**Gallus gallus BCKDHA, 2-oxoisovalerate dehydrogenase subunit alpha**

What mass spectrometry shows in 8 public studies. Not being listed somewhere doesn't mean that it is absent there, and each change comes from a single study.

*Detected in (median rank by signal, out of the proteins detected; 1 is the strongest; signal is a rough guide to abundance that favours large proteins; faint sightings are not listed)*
liver | rank 760 of 3300 (2 studies, 120 to 1400)
midbrain | rank 2600 of 5800 (1 study)
bursa of Fabricius (Gallus gallus with Reticuloendotheliosis virus) | rank 2600 of 5600 (1 study)
brain | rank 2800 of 6300 (1 study)
chondrogenic micromass culture | rank 2800 of 5900 (1 study)
DT40 cells | rank 3100 of 6100 (1 study)

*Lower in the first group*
chondrogenic micromass cultures from chicken embryonic limb bud chondroprogenitor cells; day 15 vs day 1 of chondrogenic culture: 2.1-fold (n=3)
chondrogenic micromass cultures from chicken embryonic limb bud chondroprogenitor cells; day 6 vs day 1 of chondrogenic culture: 1.9-fold (n=3)

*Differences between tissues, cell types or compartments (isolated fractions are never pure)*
Gallus gallus embryo cells; migrasomes (trypsin) vs cell body: 1.9-fold higher (n=2)